**Neutrophil metabolites in severe versus mild COVID-19 in humans**

Neutrophils were isolated from the blood of people with severe or mild COVID-19 by density gradient centrifugation, dextran sedimentation and hypotonic lysis of red cells. Equal numbers of cells were extracted in cold methanol, acetonitrile and water, and the extracts were measured by targeted HILIC liquid chromatography–mass spectrometry. Severe COVID-19 brings large numbers of activated and immature neutrophils into the blood.

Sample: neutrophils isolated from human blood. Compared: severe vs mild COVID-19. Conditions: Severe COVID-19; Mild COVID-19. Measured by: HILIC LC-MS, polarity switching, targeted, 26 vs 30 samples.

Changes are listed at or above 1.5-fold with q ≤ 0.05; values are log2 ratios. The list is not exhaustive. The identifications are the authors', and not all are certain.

Of 279 compounds tested, 13 were higher and 25 lower in “Severe COVID-19” than in “Mild COVID-19”.

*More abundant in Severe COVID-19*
name	log2_ratio	replicates_agreeing
Cystathionine	+2.8	23/26
Methylguanine	+2.7	25/26
Hypotaurine	+1.1	22/26
beta-Alanine	+0.9	22/26
Glycerol 3-phosphate	+0.9	21/26
Taurocyamine	+0.8	20/26
Inosine	+0.8	20/26
Dihydrouracil	+0.8	23/26
Creatine	+0.7	24/26
Pipecolic acid	+0.7	19/26
Glu-Glu	+0.7	24/26
Galacturonic acid	+0.6	21/26
GABA	+0.6	23/26

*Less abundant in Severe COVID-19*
compound	log2_ratio	replicates_agreeing
Erythrose 4-phosphate	-4.4	25/26
Anserine	-3.7	25/26
Stachydrine	-2.8	21/26
3-Methylhistidine	-2.2	23/26
1,3-Bisphosphoglyceric acid or 2,3-Bisphosphoglyceric acid	-1.9	21/26
Allantoin	-1.9	19/26
Alanyltyrosine	-1.8	22/26
N-Acetylornithine	-1.8	20/26
Thioproline	-1.5	23/26
Glutamyllysine	-1.5	24/26
N-Acetylcitrulline	-1.3	20/26
dCMP	-1.3	24/26
CAR 2:0	-1.1	22/26
PS 40:7	-1.0	22/26
Tyr-Arg	-1.0	20/26
Uracil	-0.9	20/26
PS 38:5	-0.9	22/26
PI 32:0	-0.9	22/26
3-Methyl-2-oxovaleric acid	-0.8	21/26
PE 38:5	-0.8	22/26
N-Acetylasparagine	-0.7	19/26
Phosphoenolpyruvic acid	-0.7	20/26
Hydroxypyruvic acid	-0.7	23/26
Thr-Arg	-0.7	23/26
Arginyl-alanine	-0.6	22/26

Cystathionine rises most in severe disease, together with hypotaurine and taurocyamine, pointing to altered sulfur amino acid metabolism through the transsulfuration pathway. Several of the largest decreases, anserine, 3-methylhistidine and stachydrine, are compounds that come mainly from meat or plant foods, so they probably reflect the diet of severely ill patients rather than neutrophil metabolism itself. Patients with severe disease also differ in treatment, which can affect blood cell metabolites.